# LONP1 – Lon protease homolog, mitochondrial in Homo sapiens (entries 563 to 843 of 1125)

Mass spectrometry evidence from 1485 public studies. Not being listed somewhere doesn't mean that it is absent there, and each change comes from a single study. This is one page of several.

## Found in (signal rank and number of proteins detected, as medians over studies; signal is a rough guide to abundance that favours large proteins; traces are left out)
Jurkat cells  #1100 of 5600 (19 studies, middle half 830 to 1300)
cerebral organoids  #1100 of 5400 (9 studies, middle half 650 to 1200)
peripheral blood mononuclear cells  #1100 of 5900 (5 studies, 180 to 1600)
AGS cells  #1000 of 5300 (3 studies, 760 to 1100)
786-O cells  #580 of 1600 (3 studies, 250 to 880)
skin-derived mast cells  #920 of 4100 (1 study)
T cells  #920 of 4000 (7 studies, 380 to 1700)
SET-2 cells  #1100 of 5900 (1 study)
A431 cells  #1100 of 6200 (4 studies, 920 to 1400)
ALL-SIL cells  #840 of 3300 (1 study)
A549 cells (Homo sapiens with Severe acute respiratory syndrome coronavirus 2)  #930 of 4100 (4 studies, 690 to 1500)
umbilical vein endothelial cells  #1100 of 5400 (5 studies, 220 to 1500)
RERF-LC-KJ cells  #840 of 3300 (1 study)
UM-UC-3 cells  #950 of 4100 (2 studies, 480 to 1400)
RPTEC/TERT1 cells  #850 of 3300 (2 studies, 740 to 960)
vertebral bone marrow  #410 of 760 (1 study)
jejunal mucosa  #1200 of 6400 (1 study)
monocyte-derived mature dendritic cells (Homo sapiens with Human alphaherpesvirus 1)  #920 of 3900 (1 study)
bone marrow  #920 of 3800 (2 studies, 880 to 960)
type 2 skeletal muscle fibers  #650 of 1900 (1 study)
leukemic stem/progenitor cells  #1300 of 7800 (1 study)
nasal mucosa  #940 of 4000 (1 study)
HT-29 cells  #1300 of 7100 (6 studies, 600 to 2100)
neural stem cells  #1400 of 8400 (2 studies, 1300 to 1400)
OKF6/TERT1 cells  #960 of 4100 (1 study)
LPS141 cells  #1200 of 6600 (1 study)
cardiac microtissue  #860 of 3300 (1 study)
mature monocyte-derived dendritic cells  #930 of 3800 (1 study)
circulating osteoprogenitor cells  #810 of 2900 (1 study)
low-density neutrophils  #860 of 3200 (1 study)
ARPE-19 cells  #1200 of 6600 (2 studies, 580 to 1900)
143B cells  #1000 of 4500 (1 study)
muscle-tendon tissue  #830 of 3000 (1 study)
intervertebral disc (Homo sapiens with Mycobacterium tuberculosis)  #570 of 1400 (1 study)
HEL cells  #1100 of 5500 (1 study)
HPDE cells  #770 of 2500 (1 study)
WM239A cells  #1300 of 7200 (1 study)
HCC1937 cells  #980 of 4100 (1 study)
colon  #1000 of 4400 (6 studies, 760 to 3100)
ACHN cells  #900 of 3400 (1 study)
colon cancer cells  #1200 of 6100 (1 study)
H1299 cells  #1300 of 7300 (3 studies, 790 to 1700)
alveolar type 2 epithelial cells  #800 of 2600 (1 study)
SNU-387 cells  #1200 of 6300 (2 studies, 920 to 1600)
mature monocyte-derived dendritic cells (Homo sapiens with human herpesvirus 1)  #980 of 3800 (1 study)
H226 cells  #890 of 3100 (1 study)
thymus  #880 of 3100 (1 study)
aortic endothelial cells  #1200 of 6100 (2 studies, 680 to 1800)
brain  #1100 of 4700 (5 studies, 600 to 1600)
KGN cells  #1000 of 4100 (3 studies, 580 to 1100)
SUIT-2 cells  #770 of 2300 (2 studies, 680 to 860)
H1975 cells  #880 of 3000 (1 study)
keratinocytes  #1000 of 4100 (6 studies, 920 to 1700)
epidermal keratinocytes  #940 of 3400 (2 studies, 560 to 1300)
T24 cells  #1200 of 5700 (3 studies, 1100 to 1800)
type 1 skeletal muscle fibers  #700 of 1900 (1 study)
foreskin fibroblasts  #890 of 3000 (3 studies, 760 to 1500)
MDA-MB-415 cells  #1000 of 4000 (1 study)
OE19 cells  #930 of 3200 (1 study)
LX-2 cells  #1400 of 7300 (2 studies, 1300 to 1500)
dentate gyrus  #1100 of 4900 (1 study)
HPAC cells  #800 of 2400 (3 studies, 580 to 860)
dermal lymphatic endothelial cells  #1100 of 4600 (1 study)
SUP-T1 cells  #850 of 2700 (2 studies, 600 to 1100)
pancreatic stellate cells  #870 of 2800 (2 studies, 770 to 960)
neural progenitor cells  #1000 of 4000 (6 studies, 220 to 1700)
LN-18 cells  #780 of 2300 (1 study)
HPNE cells  #1200 of 4900 (1 study)
skin fibroblasts  #1100 of 4100 (9 studies, middle half 700 to 1700)
BeWo b30 cells  #1000 of 4000 (1 study)
intestinal organoid monolayers (Homo sapiens with microbial community)  #1300 of 6300 (1 study)
brainstem organoids  #910 of 3000 (1 study)
HepaRG cells  #780 of 2200 (3 studies, 540 to 870)
MO3.13 cells  #720 of 1800 (4 studies, 580 to 1000)
epithelium overlying fibroblastic foci  #840 of 2500 (1 study)
pancreatic β-like cell spheroids  #810 of 2400 (1 study)
small airway  #860 of 2600 (1 study)
cerebellum  #1000 of 3700 (5 studies, 230 to 1400)
iPSC-derived dopaminergic neurons  #1600 of 8800 (1 study)
bone marrow leukemic blasts  #780 of 2200 (1 study)
A431/CCKBR cells  #1000 of 3500 (1 study)
CuFi-5 cells  #1000 of 3700 (1 study)
HCA2 fibroblasts  #750 of 2000 (1 study)
dermal fibroblasts  #1200 of 5300 (10 studies, middle half 970 to 1400)
JHOC-5 cells  #1400 of 6900 (2 studies, 1200 to 1600)
MUTZ-3 cells  #1100 of 4200 (1 study)
skin mast cells  #920 of 2900 (1 study)
myoblasts (Homo sapiens with Zika virus)  #970 of 3300 (1 study)
myotubes  #850 of 2500 (3 studies, 500 to 1600)
HaCaT cells  #1200 of 4900 (6 studies, 750 to 1900)
U2OS cells  #1200 of 4800 (18 studies, middle half 760 to 1600)
cortical plate  #870 of 2600 (1 study)
SCaBER cells  #1300 of 5400 (1 study)
esophagus  #1200 of 4600 (4 studies, 540 to 1400)
hematopoietic stem cells  #1000 of 3500 (1 study)
EGI-1 cells  #1300 of 5800 (1 study)
HEK293T cells (Homo sapiens with Human immunodeficiency virus 2)  #490 of 810 (1 study)
SCC61 cells  #1000 of 3300 (1 study)
H292 cells  #720 of 1700 (1 study)
monocytes (Homo sapiens with Zika virus)  #940 of 2800 (1 study)
naive B cells  #1000 of 3300 (2 studies, 840 to 1200)
neurons  #1300 of 5800 (1 study)
motor cortex  #980 of 3000 (1 study)
HFF-1 cells  #1200 of 4700 (4 studies, 720 to 1900)
endothelial colony forming cells  #1600 of 8300 (1 study)
meibomian gland carcinoma cells  #1100 of 3800 (1 study)
urinary bladder  #990 of 3100 (2 studies, 920 to 1100)
bronchoalveolar lavage fluid  #1200 of 4600 (1 study)
EBC-1 cells  #1300 of 5000 (2 studies, 560 to 2000)
Hs 766T cells  #880 of 2400 (2 studies, 710 to 1000)
thyroid  #820 of 2100 (2 studies, 360 to 1300)
hepatic progenitor cells  #1000 of 3400 (1 study)
DU145 cells  #1400 of 6200 (2 studies, 1100 to 1800)
myoblasts  #940 of 2700 (2 studies, 850 to 1000)
skeletal muscle fibers  #900 of 2400 (5 studies, 590 to 1000)
RPE1 cells  #1000 of 3000 (5 studies, 700 to 1600)
bronchial epithelial cells  #1200 of 4600 (2 studies, 950 to 1500)
high-grade glioma  #1100 of 3500 (2 studies, 980 to 1200)
Panc-1 cells  #1300 of 5300 (9 studies, middle half 990 to 1500)
pancreatic islets  #1300 of 4700 (3 studies, 560 to 1600)
CD8+ T cell clones  #980 of 2800 (1 study)
cortical neurons  #850 of 2200 (1 study)
bone marrow reticulocytes  #770 of 1700 (1 study)
BEAS-2B cells  #1300 of 5100 (2 studies, 1000 to 1600)
MFM223 and MDA-MB-231 cells  #1500 of 6900 (1 study)
IMR-32 cells  #1000 of 3200 (1 study)
A549-ACE2 cells (Homo sapiens with Severe acute respiratory syndrome-related coronavirus)  #1400 of 5700 (1 study)
neural stem cell spheroids  #960 of 2600 (1 study)
BLM cells  #1700 of 7700 (1 study)
gingival fibroblasts (Homo sapiens with Human alphaherpesvirus 1)  #1400 of 5200 (1 study)
pancreatic tumor  #1300 of 5100 (4 studies, 860 to 2200)
SK-HEP-1 cells  #1100 of 3600 (1 study)
neuroepithelial stem cells  #1100 of 3200 (1 study)
HPAF-II cells  #980 of 2700 (3 studies, 960 to 1400)
sputum  #960 of 2600 (1 study)
white matter  #1100 of 3100 (4 studies, 580 to 1500)
occipital cortex  #1200 of 3800 (1 study)
ES-2 cells  #1300 of 4800 (1 study)
double-positive cells  #1500 of 5800 (1 study)
adipose-derived stem cells  #1100 of 3100 (1 study)
brain endothelial cells  #1800 of 8500 (1 study)
subcutaneous adipose tissue  #1200 of 3900 (3 studies, 920 to 1900)
colon submucosa/wall  #1100 of 3000 (1 study)
brainstem  #1200 of 4000 (1 study)
ileum  #1200 of 3500 (1 study)
dermis  #980 of 2500 (2 studies, 400 to 1500)
intrahepatic cholangiocarcinoma cell lines  #1000 of 2700 (1 study)
hCMEC/D3 cells  #1500 of 5500 (2 studies, 1300 to 1700)
colorectal adenoma  #1400 of 5200 (2 studies, 1400 to 1500)
thoracic aorta  #1600 of 6800 (1 study)
Huh7 xenograft tumor (Homo sapiens with Mus musculus)  #1300 of 4400 (1 study)
parietal cortex  #1200 of 3700 (1 study)
sperm  #1100 of 3300 (8 studies, middle half 860 to 1400)
pancreatic ductal adenocarcinoma xenograft (Homo sapiens with Mus musculus)  #1100 of 2800 (1 study)
lung endothelial cells  #1800 of 8500 (1 study)
bronchial epithelial cells (Homo sapiens with Severe acute respiratory syndrome coronavirus 2)  #1500 of 5400 (1 study)
iPSC-derived midbrain dopaminergic neurons  #1600 of 6800 (2 studies, 1200 to 2100)
HEK293T cells (Homo sapiens with Severe acute respiratory syndrome coronavirus 2)  #1400 of 5200 (1 study)
blood outgrowth endothelial cells  #1800 of 8300 (1 study)
liver endothelial cells  #1800 of 8400 (1 study)
bronchial epithelial cells (Homo sapiens with Severe acute respiratory syndrome-related coronavirus)  #1500 of 5400 (1 study)
intermediate monocytes  #1300 of 4100 (1 study)
placenta  #800 of 1600 (3 studies, 380 to 1100)
stem cell-derived cerebral organoids  #1500 of 5600 (1 study)
skeletal muscle  #950 of 2100 (16 studies, middle half 660 to 1000)
pluripotent stem cell-derived neurons  #1300 of 4100 (1 study)
kidney endothelial cells  #1900 of 8500 (1 study)
meninges  #1100 of 2800 (2 studies, 860 to 1300)
kidney organoids  #1300 of 4200 (1 study)
MDA-MB-436 cells  #840 of 1600 (1 study)
iPSC-derived cardiomyocyte differentiation culture  #1400 of 4400 (1 study)
ventricular zone  #1100 of 2600 (1 study)
epidermis  #1000 of 2300 (3 studies, 680 to 1200)
ERα-CALUX cells  #1500 of 4700 (1 study)
lung adenocarcinoma cells  #1800 of 7100 (2 studies, 1700 to 1900)
aortic smooth muscle cells  #1600 of 5300 (1 study)
HFF-1 cells (Homo sapiens with Monkeypox virus)  #1200 of 3000 (1 study)
OE33 cells  #1400 of 4600 (2 studies, 1400 to 1500)
monocyte-derived dendritic cells  #1000 of 2100 (1 study)
vertebra bone marrow  #1600 of 5400 (1 study)
skin  #1300 of 3600 (8 studies, middle half 1200 to 1700)
cardiac endothelial cells  #2000 of 8400 (1 study)
hESC-derived organoids  #1800 of 7200 (1 study)
temporal lobe  #1300 of 3800 (1 study)
Purkinje cells  #1300 of 3400 (1 study)
JSQ-3 cells  #1200 of 3300 (1 study)
gingival epithelial cells  #740 of 1100 (1 study)
Capan-2 cells  #1100 of 2400 (3 studies, 780 to 1200)
CFPAC-1 cells  #1000 of 2200 (2 studies, 990 to 1100)
nasal epithelium ALI culture (Homo sapiens with Severe acute respiratory syndrome coronavirus 2)  #1500 of 4300 (1 study)
HMEC-1 cells  #1300 of 3300 (1 study)
mature scar  #830 of 1400 (1 study)
mitral valve  #1200 of 3000 (1 study)
iPSC-derived midbrain progenitor cells  #1800 of 6700 (1 study)
AsPC-1 cells  #1400 of 4000 (3 studies, 1100 to 1700)
Flp-In 293 cells  #2000 of 7700 (1 study)
platelets  #1300 of 3500 (5 studies, 290 to 1800)
H1688 cells  #1100 of 2200 (1 study)
B cells  #1200 of 2900 (3 studies, 1100 to 1700)
nasal epithelium ALI culture  #1500 of 4300 (1 study)
intracellular in epithelial cells (Pseudomonas aeruginosa with Homo sapiens)  #1500 of 4200 (1 study)
visceral adipose tissue  #1100 of 2400 (2 studies, 990 to 1300)
monocytes  #1300 of 2900 (4 studies, 820 to 1500)
WI-38 cells  #1200 of 2500 (1 study)
skull  #1500 of 4200 (2 studies, 1200 to 1800)
pelvis  #1700 of 5400 (1 study)
H1944 cells  #1200 of 2700 (1 study)
meningioma  #1100 of 2100 (1 study)
alveoli  #900 of 1400 (1 study)
Huh-7 Lunet cells  #1300 of 2700 (1 study)
cardiac fibroblasts  #1400 of 3200 (2 studies, 830 to 1900)
dorsolateral prefrontal cortex  #1300 of 2800 (1 study)
teratoma  #1400 of 3400 (1 study)
fibroblastic foci  #1100 of 2000 (2 studies, 870 to 1300)
MRC-5 cells  #1700 of 4700 (2 studies, 1000 to 2400)
IMR-90 cells  #2100 of 7500 (1 study)
lung  #1400 of 3400 (9 studies, middle half 620 to 1600)
MD55A3 cells  #2200 of 7700 (1 study)
articular chondrocytes  #2100 of 7200 (1 study)
PANC-1 and stellate cell co-culture  #1100 of 2000 (1 study)
skull bone marrow  #1700 of 4300 (1 study)
carotid atherosclerotic plaque  #1700 of 4400 (1 study)
tonsil  #1500 of 3600 (2 studies, 1500 to 1600)
amnion  #1200 of 2100 (1 study)
telencephalic organoids  #2000 of 5900 (1 study)
NCI-H1650 cells  #1500 of 3300 (1 study)
ascending colon  #1200 of 2300 (1 study)
HEK293A cells  #1700 of 4400 (1 study)
olfactory mucosa  #1500 of 3300 (1 study)
umbilical cord blood  #1200 of 2200 (1 study)
trigeminal ganglion  #1300 of 2300 (1 study)
amygdala  #1100 of 1700 (1 study)
epidermis of skin equivalent  #1700 of 3700 (1 study)
thrombus  #1400 of 2300 (1 study)
gastric tumor tissue immune cells  #1100 of 1600 (1 study)
SU-DIPGXIII cells  #1500 of 2600 (1 study)
pelvis bone marrow  #2200 of 5500 (1 study)
oral squamous cell carcinoma  #2000 of 4600 (1 study)
vertebra  #2200 of 5700 (1 study)
appendix  #1300 of 2000 (1 study)
TIG-3 cells  #2400 of 6700 (1 study)
anterior lens capsule  #2200 of 5500 (1 study)
pancreatic stroma  #1400 of 2000 (1 study)
frontal lobe  #1700 of 3000 (1 study)
cartilage chondrocytes  #1700 of 3100 (1 study)
BJ fibroblasts  #1500 of 2500 (1 study)
SCC-25 cells  #1800 of 3300 (1 study)
carotid artery  #1500 of 2200 (1 study)
blood neutrophils  #2100 of 3900 (8 studies, middle half 1800 to 2300)
anus  #1700 of 2600 (1 study)
neutrophils  #1900 of 3000 (4 studies, 1100 to 2200)
endometrium  #2200 of 4000 (1 study)
HCT-15 cells  #2700 of 5900 (2 studies, 1400 to 3900)
BxPC-3 cells  #2000 of 3300 (3 studies, 1100 to 2000)
rectal cancer  #2300 of 4000 (1 study)
cultured adipocytes  #2900 of 6000 (1 study)
HUVEC-CS cells  #2900 of 5900 (1 study)
stratum corneum  #2500 of 3500 (1 study)

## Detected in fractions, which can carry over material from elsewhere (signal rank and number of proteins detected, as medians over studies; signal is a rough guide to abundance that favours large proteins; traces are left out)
HepG2 cells, mitochondria  #10 of 1700 (1 study)
PC-3 cells, membranes  #70 of 4600 (1 study)
K562 cells, mitochondria  #61 of 3100 (1 study)
SH-SY5Y cells, cell surface  #59 of 2300 (1 study)
U2OS cells, mitochondria  #57 of 2100 (1 study)
HEK293 cells, mitochondria  #70 of 2900 (7 studies, 52 to 340)
K562 cells, mitochondria soluble fraction  #61 of 2200 (1 study)
iPSC-derived cortical neurons, insoluble fraction  #93 of 3200 (1 study)
HEK293T cells, mitochondria  #120 of 2800 (3 studies, 81 to 130)
angular gyrus, sarkosyl-insoluble fraction  #210 of 7500 (1 study)
brain, sarkosyl-insoluble fraction  #120 of 2500 (1 study)
HAP1 cells, mitochondria  #130 of 2700 (1 study)
AMO-1 cells, cell surface  #150 of 2600 (3 studies, 140 to 290)
PC-3 cells, extracellular vesicles  #200 of 3600 (1 study)
K562 cells, NP-40-soluble fraction  #240 of 5400 (1 study)
retinal pigment epithelium, mitochondria-enriched fraction  #220 of 4100 (1 study)
fibroblasts, mitochondria  #170 of 2300 (1 study)
cerebral cortex, synaptoneurosomes  #260 of 5400 (1 study)
metastatic melanoma tissue, extracellular vesicles  #270 of 6000 (1 study)
fibroblasts, organelles  #300 of 6700 (1 study)
cerebral cortex, sarkosyl-insoluble fraction  #170 of 1800 (1 study)
K562 cells, lysosomes  #250 of 3700 (1 study)
cerebral cortex, insoluble fraction  #140 of 1200 (1 study)